**Met-C4:0**

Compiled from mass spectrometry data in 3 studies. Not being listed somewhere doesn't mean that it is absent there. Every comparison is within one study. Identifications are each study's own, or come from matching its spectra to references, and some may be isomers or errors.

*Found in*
- feces (Homo sapiens)  2 studies
- feces (microbial community with Panthera pardus)  1 study
- feces (microbial community with Varecia variegata)  1 study